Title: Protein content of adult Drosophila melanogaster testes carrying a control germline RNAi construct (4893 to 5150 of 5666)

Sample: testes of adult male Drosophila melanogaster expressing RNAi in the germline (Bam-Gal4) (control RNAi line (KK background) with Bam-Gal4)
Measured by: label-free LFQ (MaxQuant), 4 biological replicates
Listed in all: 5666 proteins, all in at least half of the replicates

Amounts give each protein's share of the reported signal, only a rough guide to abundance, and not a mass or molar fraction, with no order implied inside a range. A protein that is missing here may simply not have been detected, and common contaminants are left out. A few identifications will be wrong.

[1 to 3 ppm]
{"symbol": "Abl", "accession": "P00522", "description": "Tyrosine-protein kinase Abl"}
{"symbol": "Actn3", "accession": "Q9VEQ5", "description": "Alpha actinin 3"}
{"symbol": "Aladin", "accession": "Q9W351", "description": "Aladin"}
{"symbol": "Alh", "accession": "Q7KSZ0", "description": "Alhambra"}
{"symbol": "AMPKalpha", "accession": "O18645", "description": "non-specific serine/threonine protein kinase"}
{"symbol": "Arf6", "accession": "P40946", "description": "ADP-ribosylation factor 6"}
{"symbol": "armi", "accession": "Q6J5K9", "description": "Probable RNA helicase armi"}
{"symbol": "Arms", "accession": "E1JGQ4", "description": "Ankyrin repeat-rich membrane spanning, isoform D"}
{"symbol": "ash2", "accession": "Q94545", "description": "Set1/Ash2 histone methyltransferase complex subunit ASH2"}
{"symbol": "AsnRS-m", "accession": "Q7JZR5", "description": "asparagine--tRNA ligase"}
{"symbol": "Atg5", "accession": "Q9W3R7", "description": "Autophagy protein 5"}
{"symbol": "ATP8B", "accession": "A0A0B4LH22", "description": "Phospholipid-transporting ATPase"}
{"symbol": "BcDNA:AT04449", "accession": "Q8T4I5", "description": "AT04449p"}
{"symbol": "BcDNA:AT13896", "accession": "Q0KI69", "description": "Uncharacterized protein, isoform B"}
{"symbol": "BcDNA:AT29351", "accession": "Q9VUG5", "description": "GEO02333p1"}
{"symbol": "BcDNA:GH02439", "accession": "Q59E07", "description": "Uncharacterized protein, isoform C"}
{"symbol": "BcDNA:GH02930", "accession": "Q9VQ43", "description": "GEO08907p1"}
{"symbol": "BcDNA:GH03108", "accession": "Q9W0X8", "description": "DnaJ homolog subfamily C member 21"}
{"symbol": "BcDNA:SD10961", "accession": "Q9VEV2", "description": "Methionine synthase reductase"}
{"symbol": "BcDNA:SD11171", "accession": "Q8IN20", "description": "Uncharacterized protein, isoform A"}
{"symbol": "bdl", "accession": "Q9U4G1", "description": "Protein borderless"}
{"symbol": "beat-IIIc", "accession": "Q9VJF1", "description": "Beaten path IIIc, isoform B"}
{"symbol": "Bet1", "accession": "Q9VVX6", "description": "BET1 homolog"}
{"symbol": "BG:DS00941.11", "accession": "Q961T9", "description": "GH07914p"}
{"symbol": "Blos2", "accession": "Q9VTE0", "description": "Biogenesis of lysosome-related organelles complex 1 subunit 2"}
{"symbol": "Brd7-9", "accession": "Q9VLX2", "description": "Bromodomain containing 7/9"}
{"symbol": "brv3", "accession": "X2JI61", "description": "Brivido-3, isoform C"}
{"symbol": "CAH3", "accession": "Q9W3C8", "description": "Carbonic anhydrase 3, isoform A"}
{"symbol": "CaMKI", "accession": "Q7JMV3", "description": "Calcium/calmodulin-dependent protein kinase type 1"}
{"symbol": "Cdc50", "accession": "Q9VXG0", "description": "Cell division cycle 50, isoform A"}
{"symbol": "CG10214", "accession": "Q9VCI0", "description": "Probable oligoribonuclease"}
{"symbol": "CG10854", "accession": "Q9VZM6", "description": "GH12661p"}
{"symbol": "CG12084", "accession": "Q9W0E8", "description": "Protein zer-1 homolog"}
{"symbol": "CG12167", "accession": "Q9VNC4", "description": "Uncharacterized protein, isoform B"}
{"symbol": "CG1218", "accession": "Q9VNI3", "description": "Histone PARylation factor 1-like"}
{"symbol": "CG17141", "accession": "Q9VCU5", "description": "Mitochondrial ribosome-associated GTPase 1"}
{"symbol": "CG18546", "accession": "Q86B99", "description": "Uncharacterized protein, isoform B"}
{"symbol": "CG30010", "accession": "Q8MKL1", "description": "UPF0598 protein CG30010"}
{"symbol": "CG30279", "accession": "Q9W280", "description": "GH11358p"}
{"symbol": "CG30459-RA", "accession": "B9ER12", "description": "MICOS complex subunit MIC13"}
{"symbol": "CG3224", "accession": "Q9W3Y0", "description": "Zinc finger protein 593 homolog"}
{"symbol": "CG34039-RA", "accession": "A8E6W0", "description": "IP19808p"}
{"symbol": "CG42374", "accession": "B7Z073", "description": "SOSS complex subunit C homolog"}
{"symbol": "CG4622", "accession": "Q2PE14", "description": "Zinc finger CCHC domain-containing protein 8 homolog"}
{"symbol": "CG4951", "accession": "A1A708", "description": "Uncharacterized protein CG4951"}
{"symbol": "CG5033", "accession": "Q7K0Y1", "description": "Ribosome biogenesis protein BOP1 homolog"}
{"symbol": "CG5181", "accession": "Q9VM17", "description": "SOSS complex subunit B homolog"}
{"symbol": "CG5226-RA", "accession": "A0A0B4K7V4", "description": "Transporter"}
{"symbol": "CG5329", "accession": "Q9VEL5", "description": "Uncharacterized protein"}
{"symbol": "CG7090", "accession": "Q8IRN0", "description": "FI06485p"}
{"symbol": "CG7766", "accession": "Q9W391", "description": "Probable phosphorylase b kinase regulatory subunit alpha"}
{"symbol": "CG8005", "accession": "Q9VSF4", "description": "Probable deoxyhypusine synthase"}
{"symbol": "CG8745", "accession": "Q9VU95", "description": "Alanine--glyoxylate aminotransferase 2-like"}
{"symbol": "cg9143", "accession": "Q6NQY9", "description": "ATP-dependent RNA helicase"}
{"symbol": "CG9154", "accession": "Q9VMH7", "description": "Protein-lysine N-methyltransferase CG9154"}
{"symbol": "CG9645", "accession": "Q8ING0", "description": "Peptidase S1 domain-containing protein"}
{"symbol": "Claspin", "accession": "Q8IRB5", "description": "Claspin"}
{"symbol": "cN-IIIB", "accession": "Q9W197", "description": "7-methylguanosine phosphate-specific 5'-nucleotidase"}
{"symbol": "Cox17", "accession": "Q9VXY5", "description": "Cytochrome c oxidase copper chaperone"}
{"symbol": "Cpsf73", "accession": "Q9VE51", "description": "Cleavage and polyadenylation specificity factor 73"}
{"symbol": "CT16527", "accession": "Q9VPZ5", "description": "GH04232p"}
{"symbol": "CT28495", "accession": "Q9VG23", "description": "GH22994p"}
{"symbol": "Ctns", "accession": "Q9VCR7", "description": "Cystinosin"}
{"symbol": "CYC4", "accession": "Q7K231", "description": "RING-type E3 ubiquitin transferase"}
{"symbol": "CycA", "accession": "P14785", "description": "G2/mitotic-specific cyclin-A"}
{"symbol": "Cyp6a13", "accession": "Q9V4U9", "description": "Probable cytochrome P450 6a13"}
{"symbol": "Cyp6a17", "accession": "Q9V770", "description": "Probable cytochrome P450 6a17"}
{"symbol": "Cyp6a23", "accession": "Q9V771", "description": "Probable cytochrome P450 6a23"}
{"symbol": "D.M.BLPp", "accession": "Q9W3P5", "description": "Mitochondrial import inner membrane translocase subunit Tim16"}
{"symbol": "D19B", "accession": "Q9VRV4", "description": "D19B"}
{"symbol": "dgt2", "accession": "Q9VKD6", "description": "Augmin complex subunit dgt2"}
{"symbol": "dgt6", "accession": "Q9VAP2", "description": "Augmin complex subunit dgt6"}
{"symbol": "dind", "accession": "E2QCZ3", "description": "Diamond"}
{"symbol": "Dlg5", "accession": "Q9VKG8", "description": "Discs large 5, isoform A"}
{"symbol": "dlt", "accession": "Q8T626", "description": "Protein disks lost"}
{"symbol": "Dmel\\CG10041", "accession": "Q9VGA5", "description": "FI16631p1"}
{"symbol": "Dmel\\CG10195", "accession": "Q9VIV9", "description": "RE56218p"}
{"symbol": "Dmel\\CG10307", "accession": "Q9W2D7", "description": "GH17740p"}
{"symbol": "Dmel\\CG10581", "accession": "Q9VP84", "description": "IP06402p"}
{"symbol": "Dmel\\CG10914", "accession": "Q8SZ15", "description": "RE23670p"}
{"symbol": "Dmel\\CG10950", "accession": "A1ZAR6", "description": "Exportin-1/Importin-beta-like domain-containing protein"}
{"symbol": "Dmel\\CG11168", "accession": "Q9VC09", "description": "Uncharacterized protein, isoform A"}
{"symbol": "Dmel\\CG1146", "accession": "Q9W009", "description": "GH12037p"}
{"symbol": "Dmel\\CG11475", "accession": "Q9W2A0", "description": "Sugar phosphate phosphatase"}
{"symbol": "Dmel\\CG11586", "accession": "Q9VZF0", "description": "LD44732p"}
{"symbol": "Dmel\\CG11694", "accession": "Q9VHT0", "description": "AT23217p"}
{"symbol": "Dmel\\CG11964", "accession": "Q9VHJ7", "description": "LD41978p"}
{"symbol": "Dmel\\CG12608", "accession": "Q9VXW3", "description": "LD30439p"}
{"symbol": "Dmel\\CG12814", "accession": "A0A0B4KFP1", "description": "Uncharacterized protein, isoform D"}
{"symbol": "Dmel\\CG13384", "accession": "Q8MSR2", "description": "SD05512p"}
{"symbol": "Dmel\\CG13605", "accession": "Q9VCD3", "description": "LP20373p"}
{"symbol": "Dmel\\CG13671", "accession": "Q9VSG9", "description": "GH24192p"}
{"symbol": "Dmel\\CG13917", "accession": "Q9W0D3", "description": "GH15728p"}
{"symbol": "Dmel\\CG14200", "accession": "M9NFE1", "description": "Uncharacterized protein, isoform C"}
{"symbol": "Dmel\\CG14210", "accession": "Q9VWF8", "description": "Coiled-coil domain-containing protein 86"}
{"symbol": "Dmel\\CG14314", "accession": "Q9VEB7", "description": "AT04491p"}
{"symbol": "Dmel\\CG14401", "accession": "Q9VIH8", "description": "GEO11432p1"}
{"symbol": "Dmel\\CG14483", "accession": "Q4QPR8", "description": "GEO10187p1"}
{"symbol": "Dmel\\CG15472", "accession": "Q9W4H1", "description": "DUF4729 domain-containing protein"}
{"symbol": "Dmel\\CG15734", "accession": "Q9VYP9", "description": "IP05761p"}
{"symbol": "Dmel\\CG17237", "accession": "Q9VQA5", "description": "FI08416p"}
{"symbol": "Dmel\\CG1737", "accession": "X2JEU3", "description": "Uncharacterized protein, isoform C"}
{"symbol": "Dmel\\CG1764", "accession": "Q9VYF0", "description": "GM09012p"}
{"symbol": "Dmel\\CG17982", "accession": "Q9W3J6", "description": "FI06457p"}
{"symbol": "Dmel\\CG18132", "accession": "Q9VQ17", "description": "IP08350p"}
{"symbol": "Dmel\\CG18731", "accession": "Q9VAI3", "description": "FI06539p"}
{"symbol": "Dmel\\CG2209", "accession": "Q9I7S5", "description": "GEO13080p1"}
{"symbol": "Dmel\\CG2924", "accession": "Q29R09", "description": "LD28546p"}
{"symbol": "Dmel\\CG2931", "accession": "Q9VND7", "description": "RNA-binding protein 42"}
{"symbol": "Dmel\\CG30378", "accession": "A1Z777", "description": "EF-hand domain-containing protein"}
{"symbol": "Dmel\\CG31245", "accession": "Q9VDX9", "description": "FI21919p1"}
{"symbol": "Dmel\\CG31370", "accession": "Q9VBS8", "description": "IP10876p"}
{"symbol": "Dmel\\CG31415", "accession": "Q8INN3", "description": "GEO10772p1"}
{"symbol": "Dmel\\CG31465", "accession": "A0A0B4KH41", "description": "Uncharacterized protein, isoform F"}
{"symbol": "Dmel\\CG31516", "accession": "Q8I0K2", "description": "RE68446p"}
{"symbol": "Dmel\\CG32085", "accession": "Q9VTL8", "description": "FI04525p"}
{"symbol": "Dmel\\CG32196", "accession": "Q8IQT0", "description": "Gamma-glutamylcyclotransferase"}
{"symbol": "Dmel\\CG3270", "accession": "A1Z6N5", "description": "FAD-dependent oxidoreductase domain-containing protein 1"}
{"symbol": "Dmel\\CG32708", "accession": "Q9W394", "description": "Activator of basal transcription 1"}
{"symbol": "Dmel\\CG32718", "accession": "Q8IRP2", "description": "IP07229p"}
{"symbol": "Dmel\\CG33301", "accession": "Q9VL46", "description": "Uncharacterized protein, isoform A"}
{"symbol": "Dmel\\CG33995", "accession": "Q2MGK7", "description": "GEO13330p1"}
{"symbol": "Dmel\\CG34027", "accession": "Q2PDQ0", "description": "Generative cell specific-1/HAP2 domain-containing protein"}
{"symbol": "Dmel\\CG34130", "accession": "Q0KI07", "description": "trypsin"}
{"symbol": "Dmel\\CG34141", "accession": "Q0E9E6", "description": "RE33655p"}
{"symbol": "Dmel\\CG34274", "accession": "A2VEQ2", "description": "IP18157p"}
{"symbol": "Dmel\\CG34284", "accession": "Q6IJR5", "description": "HDC14388"}
{"symbol": "Dmel\\CG3625", "accession": "Q9VPN0", "description": "GH04039p"}
{"symbol": "Dmel\\CG3803", "accession": "Q9W1F5", "description": "RE54691p"}
{"symbol": "Dmel\\CG4022", "accession": "Q9VSY1", "description": "LD09868p"}
{"symbol": "Dmel\\CG4041", "accession": "Q9W4F8", "description": "LD42868p"}
{"symbol": "Dmel\\CG42372", "accession": "B7YZH8", "description": "Uncharacterized protein, isoform A"}
{"symbol": "Dmel\\CG4293", "accession": "M9PGB8", "description": "Uncharacterized protein, isoform E"}
{"symbol": "Dmel\\CG46385", "accession": "A1Z743", "description": "polynucleotide adenylyltransferase"}
{"symbol": "Dmel\\CG4806", "accession": "Q9W124", "description": "LD27920p"}
{"symbol": "Dmel\\CG4853", "accession": "A1ZAU6", "description": "FI05912p"}
{"symbol": "Dmel\\CG6324", "accession": "Q9VXU5", "description": "Uncharacterized protein, isoform A"}
{"symbol": "Dmel\\CG6454", "accession": "Q9VC89", "description": "Uncharacterized protein, isoform D"}
{"symbol": "Dmel\\CG6497", "accession": "Q9VVE8", "description": "AT21490p"}
{"symbol": "Dmel\\CG8476", "accession": "Q9VFY1", "description": "J domain-containing protein"}
{"symbol": "Dmel\\CG8560", "accession": "Q961J8", "description": "GH20109p"}
{"symbol": "Dmel\\CG9205", "accession": "Q9W0K9", "description": "LD10220p"}
{"symbol": "Dmel\\CG9380", "accession": "Q8MLN4", "description": "Uncharacterized protein, isoform D"}
{"symbol": "Dph1", "accession": "Q9VTM2", "description": "2-(3-amino-3-carboxypropyl)histidine synthase subunit 1"}
{"symbol": "Dref", "accession": "Q94883", "description": "DNA replication-related element factor, isoform A"}
{"symbol": "Dsp1", "accession": "Q24537", "description": "High mobility group protein DSP1"}
{"symbol": "dSpb1", "accession": "Q9VXK5", "description": "Putative rRNA methyltransferase"}
{"symbol": "e(y)2", "accession": "Q9VYX1", "description": "Enhancer of yellow 2 transcription factor"}
{"symbol": "e(y)3", "accession": "Q9VWF2", "description": "Supporter of activation of yellow protein"}
{"symbol": "eap", "accession": "Q8SXB3", "description": "L-aminoadipate-semialdehyde dehydrogenase-phosphopantetheinyl transferase"}
{"symbol": "EG:171E4.4", "accession": "Q9W569", "description": "GEO08311p1"}
{"symbol": "eIF4E5", "accession": "Q9VSB6", "description": "eIF-4F 25 kDa subunit"}
{"symbol": "exd", "accession": "P40427", "description": "Homeobox protein extradenticle"}
{"symbol": "Fak", "accession": "B7YZL9", "description": "Focal adhesion kinase, isoform D"}
{"symbol": "fra", "accession": "A1Z921", "description": "Frazzled, isoform B"}
{"symbol": "fs(1)Yb", "accession": "Q9W4W2", "description": "RNA helicase"}
{"symbol": "galectin", "accession": "M9NCX9", "description": "Galectin"}
{"symbol": "Gba1b", "accession": "Q8IMY3", "description": "Glucosylceramidase"}
{"symbol": "geminin", "accession": "Q7JX41", "description": "Geminin"}
{"symbol": "gi7302136", "accession": "Q9V9Q1", "description": "Uncharacterized protein"}
{"symbol": "Gprk2", "accession": "P32866", "description": "G protein-coupled receptor kinase 2"}
{"symbol": "grass", "accession": "Q9VB68", "description": "Serine protease grass"}
{"symbol": "hale", "accession": "Q8T3W6", "description": "AT27166p"}
{"symbol": "HP1b", "accession": "Q9W396", "description": "FI06908p"}
{"symbol": "HP6", "accession": "Q9VR09", "description": "Heterochromatin protein 6"}
{"symbol": "HSPC300", "accession": "Q8MLQ0", "description": "FI14118p"}
{"symbol": "hubl", "accession": "A1Z7D7", "description": "Hug-bell, isoform A"}
{"symbol": "Ibf1", "accession": "A0A0B4LGV6", "description": "Insulator binding factor 1, isoform B"}
{"symbol": "ix", "accession": "Q7KBL8", "description": "Mediator of RNA polymerase II transcription subunit 29"}
{"symbol": "KFase", "accession": "Q9VMC9", "description": "Kynurenine formamidase"}
{"symbol": "kune", "accession": "A1Z6H0", "description": "Kune-kune"}
{"symbol": "l(1)G0020", "accession": "Q9W3C1", "description": "RNA cytidine acetyltransferase"}
{"symbol": "l(2)SH0542", "accession": "Q7KVF6", "description": "IP20706p"}
{"symbol": "Lar", "accession": "P16621", "description": "Tyrosine-protein phosphatase Lar"}
{"symbol": "Larp7", "accession": "Q9W362", "description": "La-related protein 7"}
{"symbol": "Lkb1", "accession": "Q8T9L5", "description": "Serine/threonine-protein kinase STK11"}
{"symbol": "LRR", "accession": "E1JGZ8", "description": "Leucine-rich repeat, isoform C"}
{"symbol": "MAP1B", "accession": "Q9VKV9", "description": "Methionine aminopeptidase 1"}
{"symbol": "MED11", "accession": "Q9VVS4", "description": "Mediator of RNA polymerase II transcription subunit 11"}
{"symbol": "MED15", "accession": "Q9Y149", "description": "Mediator of RNA polymerase II transcription subunit 15"}
{"symbol": "MFS16", "accession": "Q9W2I6", "description": "Sugar phosphate exchanger 3"}
{"symbol": "mh", "accession": "Q9VXU6", "description": "Protein with SprT-like domain at the N terminus"}
{"symbol": "Mob3", "accession": "Q9VL13", "description": "MOB kinase activator-like 3"}
{"symbol": "Mocs3", "accession": "Q9VLJ8", "description": "Adenylyltransferase and sulfurtransferase MOCS3"}
{"symbol": "mod(mdg4)", "accession": "Q86B87", "description": "Modifier of mdg4"}
{"symbol": "Mpc2a", "accession": "Q9VHB1", "description": "Mitochondrial pyruvate carrier"}
{"symbol": "msd1", "accession": "Q9W0G7", "description": "Augmin complex subunit msd1"}
{"symbol": "Mst57Dc", "accession": "Q9V3J3", "description": "Accessory gland-specific peptide 57Dc"}
{"symbol": "mt:ND3", "accession": "P18930", "description": "NADH-ubiquinone oxidoreductase chain 3"}
{"symbol": "mtTFB1", "accession": "Q9VTM5", "description": "Dimethyladenosine transferase 1, mitochondrial"}
{"symbol": "mtTFB2", "accession": "Q9VH38", "description": "Dimethyladenosine transferase 2, mitochondrial"}
{"symbol": "Mybbp1A", "accession": "Q9W5E4", "description": "Myb-binding protein 1A"}
{"symbol": "Nadk2", "accession": "A0A0B4KF27", "description": "NAD kinase 2, mitochondrial"}
{"symbol": "nemy", "accession": "Q0E9A2", "description": "No extended memory, isoform C"}
{"symbol": "Nepl3", "accession": "Q9VMU6", "description": "LD31822p"}
{"symbol": "NEST:bs30e09", "accession": "E1JGQ7", "description": "Uncharacterized protein, isoform B"}
{"symbol": "NimA", "accession": "Q8IP58", "description": "Nimrod A, isoform E"}
{"symbol": "Nse1", "accession": "Q9VMA0", "description": "Non-structural maintenance of chromosomes element 1 homolog"}
{"symbol": "p38a", "accession": "O62618", "description": "Mitogen-activated protein kinase p38a"}
{"symbol": "Parg", "accession": "O46043", "description": "Poly(ADP-ribose) glycohydrolase"}
{"symbol": "PCID2", "accession": "Q9VTL1", "description": "PCI domain-containing protein 2 homolog"}
{"symbol": "Pdss2", "accession": "Q9VP87", "description": "Decaprenyl diphosphate synthase subunit 2, isoform A"}
{"symbol": "Pex16", "accession": "Q9VPB9", "description": "Peroxisomal membrane protein PEX16"}
{"symbol": "Pi3K21B", "accession": "Q7KTZ2", "description": "Pi3K21B, isoform B"}
{"symbol": "Pi3K92E", "accession": "P91634", "description": "phosphatidylinositol 3-kinase"}
{"symbol": "Picot", "accession": "Q9V7S5", "description": "Putative inorganic phosphate cotransporter"}
{"symbol": "Pink1", "accession": "Q0KHV6", "description": "Serine/threonine-protein kinase Pink1, mitochondrial"}
{"symbol": "pit", "accession": "Q9VD51", "description": "Probable ATP-dependent RNA helicase pitchoune"}
{"symbol": "PolD1", "accession": "P54358", "description": "DNA polymerase delta catalytic subunit"}
{"symbol": "PolD3", "accession": "Q9Y118", "description": "DNA polymerase delta subunit 3"}
{"symbol": "PolG1", "accession": "Q27607", "description": "DNA polymerase subunit gamma-1, mitochondrial"}
{"symbol": "Polr2H", "accession": "Q9VNZ3", "description": "DNA-directed RNA polymerases I, II, and III subunit RPABC3"}
{"symbol": "pps", "accession": "Q9VG78", "description": "Protein partner of snf, isoform A"}
{"symbol": "Pykl3", "accession": "Q9VFG4", "description": "Pyruvate kinase"}
{"symbol": "Rab19", "accession": "O18339", "description": "Ras-related protein Rab-43"}
{"symbol": "Rab3GAP1", "accession": "Q9VQ26", "description": "Rab3 GTPase-activating protein catalytic subunit"}
{"symbol": "raskol", "accession": "Q8T498", "description": "Ras GTPase-activating protein raskol"}
{"symbol": "Rbm13", "accession": "Q9W3B2", "description": "Protein MAK16 homolog"}
{"symbol": "Rbp6", "accession": "Q9VVE5", "description": "RNA-binding protein Musashi homolog Rbp6"}
{"symbol": "rdhB", "accession": "Q9VD30", "description": "GH05294p"}
{"symbol": "Rga", "accession": "Q94547", "description": "Regulator of gene activity"}
{"symbol": "Rlip", "accession": "Q9VDG2", "description": "RalA-binding protein 1"}
{"symbol": "RnrL", "accession": "P48591", "description": "Ribonucleoside-diphosphate reductase large subunit"}
{"symbol": "RpS28a", "accession": "Q9VAB9", "description": "Small ribosomal subunit protein eS28"}
{"symbol": "Rrp6", "accession": "Q9VFF3", "description": "Exosome complex component 10 homolog"}
{"symbol": "RtGEF", "accession": "Q9VIN1", "description": "Rho-type guanine nucleotide exchange factor, isoform A"}
{"symbol": "Sap130", "accession": "M9PI47", "description": "Sin3A-associated protein 130, isoform F"}
{"symbol": "Saysd1", "accession": "Q9VBW0", "description": "SAYSvFN domain-containing protein 1"}
{"symbol": "scny", "accession": "Q9VRP5", "description": "Ubiquitin carboxyl-terminal hydrolase 36"}
{"symbol": "scra", "accession": "Q9V4P1", "description": "Anillin"}
{"symbol": "Sfp51E", "accession": "B4ZJ99", "description": "Seminal fluid protein 51E"}
{"symbol": "Sfp78E", "accession": "M9PG65", "description": "Seminal fluid protein 78E, isoform B"}
{"symbol": "SMC3", "accession": "Q9VXE9", "description": "Structural maintenance of chromosomes protein"}
{"symbol": "Snr1", "accession": "Q24090", "description": "GH08712p"}
{"symbol": "Son", "accession": "Q9VHB0", "description": "Protein Son"}
{"symbol": "spartin", "accession": "Q9VN45", "description": "Protein spartin"}
{"symbol": "Spf30", "accession": "Q95RI7", "description": "Survival of motor neuron-related-splicing factor 30"}
{"symbol": "spin", "accession": "Q9GQQ0", "description": "Protein spinster"}
{"symbol": "stck", "accession": "Q9XYA7", "description": "LIM domain-containing protein"}
{"symbol": "ste24b", "accession": "A1ZAM7", "description": "CAAX prenyl protease"}
{"symbol": "ste24c", "accession": "Q7JV41", "description": "CAAX prenyl protease"}
{"symbol": "stmA", "accession": "Q8IGJ0", "description": "Protein EFR3 homolog cmp44E"}
{"symbol": "Sulf1", "accession": "Q9VEX0", "description": "Extracellular sulfatase SULF-1 homolog"}
{"symbol": "tctn", "accession": "Q9VMH0", "description": "Tectonic"}
{"symbol": "Tfb4", "accession": "Q9VPX4", "description": "General transcription factor IIH subunit 3"}
{"symbol": "tn", "accession": "A0A0B4LFP7", "description": "Thin, isoform D"}
{"symbol": "tna", "accession": "Q7JR52", "description": "LD16921p"}
{"symbol": "Topors", "accession": "Q9V8P9", "description": "E3 ubiquitin-protein ligase Topors"}
{"symbol": "TotC", "accession": "Q8IN43", "description": "Protein Turandot C"}
{"symbol": "Trc8", "accession": "Q7KRW1", "description": "Protein TRC8 homolog"}
{"symbol": "Trm1", "accession": "Q9VK89", "description": "tRNA (guanine(26)-N(2))-dimethyltransferase"}
{"symbol": "Trmt61", "accession": "Q9VBH7", "description": "tRNA (adenine(58)-N(1))-methyltransferase catalytic subunit TRMT61A"}
{"symbol": "U4-U6-60K", "accession": "Q9VVI0", "description": "SD09427p"}
{"symbol": "Ugt35B1", "accession": "Q9VGT0", "description": "UDP-glucuronosyltransferase"}
{"symbol": "Uxt", "accession": "Q9VJP9", "description": "GEO12025p1"}
{"symbol": "Vps13D", "accession": "Q9VU08", "description": "Intermembrane lipid transfer protein Vps13D"}
{"symbol": "Vps51", "accession": "Q8MSY4", "description": "Vacuolar protein sorting-associated protein 51 homolog"}
{"symbol": "Wdr20", "accession": "Q9VBC4", "description": "WD repeat-containing protein 20 homolog"}